== Bacteroides thetaiotaomicron BT_4082 SusD homolog ==

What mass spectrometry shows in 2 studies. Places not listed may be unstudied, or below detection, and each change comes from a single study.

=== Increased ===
  whole cells of Bacteroides thetaiotaomicron VPI-5482; rokA (glucokinase) deletion vs wild type: quantified only in Δglk (n=5)
  whole cells of Bacteroides thetaiotaomicron VPI-5482; rokA deletion in ppGpp0 background vs ppGpp0 alone: quantified only in Δglk ppGpp0 (n=6)

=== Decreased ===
  outer membrane vesicles from cultures of Bacteroides thetaiotaomicron VPI-5482; glucose-6-phosphate dehydrogenase (BT1221) deletion vs wild type: 1.7x (n=5)